Title: Trypanosoma cruzi C4B63_61g72 Uncharacterized protein

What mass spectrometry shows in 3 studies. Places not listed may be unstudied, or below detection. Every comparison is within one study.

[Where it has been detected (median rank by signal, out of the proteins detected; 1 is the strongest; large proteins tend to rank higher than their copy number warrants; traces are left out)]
- trypomastigotes [#620 of 2300 (1 study)]
- cultured cells (Trypanosoma cruzi with Rattus norvegicus) [#1300 of 3100 (1 study)]
- cultured cells [#1400 of 3200 (1 study)]

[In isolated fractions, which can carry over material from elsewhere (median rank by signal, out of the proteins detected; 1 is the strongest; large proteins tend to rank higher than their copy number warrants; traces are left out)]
- cultured cells, soluble fraction [#590 of 2000 (1 study)]

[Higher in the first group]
- Trypanosoma cruzi Sylvio X10 metacyclic trypomastigotes purified from culture vs Trypanosoma cruzi Sylvio X10 epimastigotes from axenic culture | metacyclic trypomastigotes vs epimastigotes | 1.8× (n=4)
- Trypanosoma cruzi Sylvio X10 cell culture-derived trypomastigotes from infected H9-C2 cardiomyocyte cultures vs Trypanosoma cruzi Sylvio X10 epimastigotes from axenic culture | cell-derived trypomastigotes vs epimastigotes | 1.5× (n=4)